# Pleurotus ostreatus Manganese lipoxygenase (PLEOSDRAFT_1056091) [A0A067NTX9]

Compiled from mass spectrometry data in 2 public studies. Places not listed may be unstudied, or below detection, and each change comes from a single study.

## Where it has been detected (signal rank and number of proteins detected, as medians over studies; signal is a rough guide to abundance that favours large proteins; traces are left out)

  cultured cells — no. 2000 of 3500 (2 studies, 1900 to 2000)

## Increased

  Pleurotus ostreatus mycelium grown in submerged culture | xylose only vs glucose only as carbon source | 3.9× (n=2)

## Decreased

  Pleurotus ostreatus mycelium grown in submerged culture | 30% glucose/70% xylose vs glucose only as carbon source | 2.1× (n=2)